# Putative phospholipase B-like 3 (Y54F10AM.8) in Caenorhabditis elegans [Q9BL07]

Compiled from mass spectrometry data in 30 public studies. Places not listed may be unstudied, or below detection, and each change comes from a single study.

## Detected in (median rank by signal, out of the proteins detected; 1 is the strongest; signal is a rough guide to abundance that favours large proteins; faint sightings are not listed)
larva  #360 of 3300 (1 study)
young adult  #500 of 4900 (3 studies, 340 to 640)
intestine  #350 of 2100 (1 study)
L4 larva  #520 of 3800 (2 studies, 500 to 540)
dauer larva  #510 of 3100 (1 study)
whole body  #820 of 5100 (9 studies, middle half 700 to 930)
whole animal  #910 of 4700 (4 studies, 800 to 1200)
whole organism  #990 of 3800 (7 studies, 440 to 1800)
adult worm  #1000 of 2100 (1 study)
gravid adult  #1400 of 3400 (1 study)
whole worm  #1000 of 1400 (1 study)

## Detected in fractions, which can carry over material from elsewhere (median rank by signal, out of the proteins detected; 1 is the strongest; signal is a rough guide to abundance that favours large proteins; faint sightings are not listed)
L4 larva, mitochondria  #150 of 5900 (1 study)
whole animal, polysomes  #610 of 2900 (1 study)
whole-animal lysate, soluble fraction  #790 of 4000 (1 study)

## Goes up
GCN1 mutant vs wild type, young — polysome fraction of Caenorhabditis elegans — 1.8x (n=3)
adult day 12 vs adult day 2, both control RNAi — whole adult Caenorhabditis elegans worms fed E. coli HT115 — 1.6x (n=5)

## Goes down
adult day 5 vs adult day 1 — single whole adult Caenorhabditis elegans worms — 1.6x (n=11)
daf-2(e1370) vs wild type, both at day 15 of adulthood — whole adult C. elegans worms — 1.5x (n=4)
cisplatin (300 ug/ml, 6 h) vs untreated — 1-day-old adult Caenorhabditis elegans wild-type worms — 1.3x (n=4)

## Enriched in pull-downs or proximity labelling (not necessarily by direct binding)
GCN-1 pull-down vs N2 control — GFP-Trap pull-downs from Caenorhabditis elegans — 2.9x (n=3)

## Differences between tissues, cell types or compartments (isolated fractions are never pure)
gonad vs intestine, single-worm tissue — Caenorhabditis elegans — 23x lower (n=6)
gonad vs intestine, tissue pooled from five worms — Caenorhabditis elegans — 270x lower (n=4)
gonad vs intestine — Caenorhabditis elegans — quantified only in intestine (n=3)